## PA14_34250 Putative glycerophosphoryl diester phosphodiesterase in Pseudomonas aeruginosa

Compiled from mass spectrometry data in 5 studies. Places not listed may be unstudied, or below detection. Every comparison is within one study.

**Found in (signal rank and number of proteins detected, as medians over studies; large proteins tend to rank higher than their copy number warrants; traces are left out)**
• cultured cells — #1400 of 2400 (4 studies, 500 to 2500)

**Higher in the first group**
• Pseudomonas aeruginosa UCBPP-PA14 cells in MOPS minimal medium; nutrient-replete growth vs 48 h nitrogen starvation: 4.4x (n=4)
• Pseudomonas aeruginosa PA14 liquid cultures; 3 h vs 1 h of growth: 2.1x (n=4)